**Oryza sativa Os06g0173100, Os06g0173100 protein**

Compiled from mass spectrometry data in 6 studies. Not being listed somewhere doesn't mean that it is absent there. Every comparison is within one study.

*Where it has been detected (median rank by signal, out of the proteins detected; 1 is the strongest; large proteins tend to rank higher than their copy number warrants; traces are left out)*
seed | no. 260 of 6000 (1 study)
shoot (Oryza sativa with Rhizoctonia solani) | no. 510 of 4300 (1 study)
shoot | no. 520 of 4300 (1 study)
leaf | no. 2000 of 7700 (2 studies, 130 to 3800)
cultured cells | no. 1100 of 1900 (1 study)
seedling | no. 2300 of 4200 (1 study)

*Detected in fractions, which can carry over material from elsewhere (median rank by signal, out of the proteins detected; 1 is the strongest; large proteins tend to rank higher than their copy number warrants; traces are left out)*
leaf, plasma membrane | no. 570 of 2000 (1 study)
shoot, extracellular vesicles | no. 1000 of 3900 (1 study)